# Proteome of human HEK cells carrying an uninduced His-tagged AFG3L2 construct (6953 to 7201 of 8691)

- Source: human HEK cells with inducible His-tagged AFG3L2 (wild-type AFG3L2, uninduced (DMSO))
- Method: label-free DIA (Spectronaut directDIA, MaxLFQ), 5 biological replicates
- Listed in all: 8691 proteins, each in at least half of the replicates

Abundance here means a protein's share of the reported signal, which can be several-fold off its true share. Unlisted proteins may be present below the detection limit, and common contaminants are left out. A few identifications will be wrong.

rank	symbol	amount (ppm)	detected_in
6953	TMEM248	2.5	5/5
6954	DEAF1	2.5	5/5
6955	CHSY1	2.5	5/5
6956	CABLES1	2.5	5/5
6957	BDP1	2.5	5/5
6958	RNF181	2.5	5/5
6959	SPRYD3	2.5	5/5
6960	EXT1	2.5	5/5
6961	CCDC18	2.5	5/5
6962	RNF216	2.5	5/5
6963	TXNDC11	2.5	5/5
6964	PTPN21	2.5	5/5
6965	PELI2	2.5	5/5
6966	FOXB1	2.5	5/5
6967	PLA2G6	2.5	5/5
6968	NGEF	2.5	5/5
6969	AKIRIN2	2.5	5/5
6970	PAFAH1B2	2.5	5/5
6971	NAXD	2.5	5/5
6972	ZNF518B	2.5	5/5
6973	CPTP	2.5	5/5
6974	MMAA	2.5	5/5
6975	MCEE	2.5	5/5
6976	MRC2	2.5	5/5
6977	MAPDA	2.5	5/5
6978	RBM18	2.5	5/5
6979	ZNF569	2.5	5/5
6980	PLEKHA2	2.5	5/5
6981	PRKCE	2.5	5/5
6982	SPINT1	2.4	5/5
6983	PUS10	2.4	5/5
6984	EMX1	2.4	5/5
6985	MKNK2	2.4	5/5
6986	ZNF239	2.4	5/5
6987	FUZ	2.4	5/5
6988	BAHCC1	2.4	5/5
6989	ACTR3B	2.4	5/5
6990	EPOP	2.4	5/5
6991	TADA2B	2.4	5/5
6992	MBD4	2.4	5/5
6993	ZFP64	2.4	5/5
6994	GZF1	2.4	5/5
6995	SLF1	2.4	5/5
6996	SSNA1	2.4	5/5
6997	C1orf52	2.4	5/5
6998	AP3M2	2.4	5/5
6999	SCARA3	2.4	5/5
7000	MSANTD4	2.4	5/5
7001	ADAMTS2	2.4	5/5
7002	AMD1	2.4	5/5
7003	PBX1	2.4	5/5
7004	CEP57	2.4	5/5
7005	RAB11FIP2	2.4	5/5
7006	TGIF2	2.4	5/5
7007	RMDN2	2.4	5/5
7008	PPP2R3C	2.4	5/5
7009	SYDE1	2.4	5/5
7010	DCP1B	2.4	5/5
7011	RPS6KC1	2.4	5/5
7012	RBL1	2.4	5/5
7013	ZBTB40	2.4	5/5
7014	NFATC2	2.4	5/5
7015	NIPA1	2.4	5/5
7016	HYI	2.4	5/5
7017	SP9	2.4	5/5
7018	SEPSECS	2.4	5/5
7019	ZYG11A	2.4	5/5
7020	FLT4	2.4	5/5
7021	TACC2	2.4	5/5
7022	HIF1AN	2.4	5/5
7023	FOXP2	2.4	5/5
7024	LAMA4	2.4	5/5
7025	CASP10	2.4	5/5
7026	TRPM4	2.4	5/5
7027	FAT1	2.4	5/5
7028	TAF1D	2.4	5/5
7029	R3HCC1L	2.4	5/5
7030	ATXN7L2	2.4	5/5
7031	TSHZ1	2.4	5/5
7032	LRRC34	2.4	5/5
7033	METAP1D	2.4	5/5
7034	VCAN	2.4	5/5
7035	POLL	2.4	5/5
7036	RBM47	2.4	5/5
7037	SIM2	2.4	5/5
7038	RIMBP3	2.4	5/5
7039	TASP1	2.4	5/5
7040	LRIF1	2.4	5/5
7041	PDE8A	2.4	5/5
7042	PCIF1	2.4	5/5
7043	SPIRE2	2.4	5/5
7044	H2BC26	2.4	5/5
7045	CCDC138	2.4	5/5
7046	XYLT2	2.4	5/5
7047	TMCC1	2.4	5/5
7048	IFIH1	2.3	5/5
7049	CMTM6	2.3	5/5
7050	ZMYND11	2.3	5/5
7051	GNPTG	2.3	5/5
7052	RFX3	2.3	5/5
7053	ZRANB3	2.3	5/5
7054	BORA	2.3	5/5
7055	ZBTB48	2.3	5/5
7056	KIAA1586	2.3	5/5
7057	RIDA	2.3	5/5
7058	GABPB2	2.3	5/5
7059	ATG4D	2.3	5/5
7060	KMT5C	2.3	5/5
7061	FAM210A	2.3	5/5
7062	ANKH	2.3	5/5
7063	NR3C2	2.3	5/5
7064	SLC35B3	2.3	4/5
7065	FAM185A	2.3	5/5
7066	KLHDC10	2.3	5/5
7067	TNFRSF21	2.3	5/5
7068	TBC1D8B	2.3	5/5
7069	FLT1	2.3	5/5
7070	AP5S1	2.3	5/5
7071	MCPH1	2.3	5/5
7072	ARHGEF17	2.3	5/5
7073	DCUN1D3	2.3	5/5
7074	CENPK	2.3	5/5
7075	RBM11	2.3	5/5
7076	CHFR	2.3	5/5
7077	HOXC6	2.3	5/5
7078	SMOC1	2.3	5/5
7079	KAT6B	2.3	5/5
7080	TXLNB	2.3	5/5
7081	SCAND3	2.3	5/5
7082	TRAPPC5	2.3	5/5
7083	KLC3	2.3	5/5
7084	IFT70B	2.3	5/5
7085	SS18L1	2.3	5/5
7086	PTPRM	2.3	5/5
7087	STRIP2	2.3	5/5
7088	GBA2	2.3	5/5
7089	HOOK2	2.3	5/5
7090	C6orf120	2.3	5/5
7091	PALM	2.3	5/5
7092	LGR4	2.3	5/5
7093	KCNQ5	2.3	5/5
7094	ZNF480	2.3	5/5
7095	MPC2	2.3	5/5
7096	ZBTB34	2.3	5/5
7097	ATXN7	2.3	5/5
7098	ARID5B	2.3	5/5
7099	ZNF544	2.3	5/5
7100	ASL	2.3	5/5
7101	POP5	2.3	5/5
7102	MED8	2.3	5/5
7103	PHF19	2.3	5/5
7104	ZNF668	2.3	5/5
7105	BACE1	2.3	5/5
7106	RBM23	2.3	5/5
7107	SUCO	2.3	5/5
7108	ADPRHL1	2.3	5/5
7109	ABHD13	2.3	5/5
7110	RAB43	2.3	5/5
7111	VKORC1	2.3	5/5
7112	PLEKHH3	2.3	5/5
7113	PDE4D	2.3	5/5
7114	CHIC2	2.3	5/5
7115	MTFR2	2.3	5/5
7116	ZYX	2.3	5/5
7117	CPSF4	2.3	5/5
7118	ITPRIPL2	2.3	5/5
7119	TMED8	2.3	5/5
7120	GRAMD2B	2.3	5/5
7121	EEF1AKMT1	2.2	5/5
7122	CORO2B	2.2	5/5
7123	IRF3	2.2	5/5
7124	CREM	2.2	5/5
7125	SP110	2.2	5/5
7126	ITGA8	2.2	5/5
7127	PCNX3	2.2	5/5
7128	ZFYVE26	2.2	5/5
7129	GPANK1	2.2	5/5
7130	ARAP1	2.2	5/5
7131	RAD51D	2.2	5/5
7132	MTMR8	2.2	5/5
7133	CEP164	2.2	5/5
7134	SPRED2	2.2	5/5
7135	PRMT2	2.2	5/5
7136	BTBD6	2.2	5/5
7137	USP4	2.2	5/5
7138	TIGD2	2.2	5/5
7139	RUSC2	2.2	5/5
7140	GPBP1L1	2.2	5/5
7141	ZNF776	2.2	5/5
7142	NPHP1	2.2	5/5
7143	DIXDC1	2.2	5/5
7144	RAB11FIP3	2.2	5/5
7145	KAZN	2.2	5/5
7146	ANKRD39	2.2	5/5
7147	ARID4A	2.2	5/5
7148	ACAD8	2.2	5/5
7149	SETD5	2.2	5/5
7150	TMEM223	2.2	5/5
7151	SLC15A4	2.2	5/5
7152	USP21	2.2	5/5
7153	ASXL1	2.2	5/5
7154	ANOS1	2.2	5/5
7155	LRRC28	2.2	5/5
7156	HERC3	2.2	5/5
7157	MTERF1	2.2	5/5
7158	HECW2	2.2	5/5
7159	ZNF107	2.2	5/5
7160	ZC4H2	2.2	5/5
7161	SERPINB8	2.2	5/5
7162	ZNF134	2.2	5/5
7163	MYO19	2.2	5/5
7164	REST	2.2	5/5
7165	LEPR	2.2	5/5
7166	KDM4C	2.2	5/5
7167	AUNIP	2.2	5/5
7168	CYP2U1	2.2	4/5
7169	ATG4C	2.2	5/5
7170	PDE3B	2.2	5/5
7171	PPP4R4	2.2	5/5
7172	PARP14	2.2	5/5
7173	ROBO2	2.2	5/5
7174	SLC9A8	2.2	5/5
7175	RTN3	2.2	5/5
7176	SPATA13	2.2	5/5
7177	C6orf132	2.2	5/5
7178	TRAPPC6B	2.2	5/5
7179	ZC3H12A	2.2	5/5
7180	DBF4	2.2	5/5
7181	SLC22A23	2.2	5/5
7182	ZNF765	2.2	5/5
7183	RHBDF2	2.2	5/5
7184	FHL2	2.2	5/5
7185	ZNF219	2.2	5/5
7186	ZSCAN30	2.2	5/5
7187	UTP14C	2.2	5/5
7188	GAB2	2.2	5/5
7189	WTIP	2.1	5/5
7190	B3GALNT2	2.1	5/5
7191	ARHGEF40	2.1	5/5
7192	SOWAHA	2.1	5/5
7193	ONECUT3	2.1	4/5
7194	IFI16	2.1	5/5
7195	SPIDR	2.1	5/5
7196	FOXP1	2.1	5/5
7197	RPP25	2.1	5/5
7198	ACACB	2.1	5/5
7199	S100A9	2.1	5/5
7200	CCHCR1	2.1	5/5
7201	SKAP2	2.1	5/5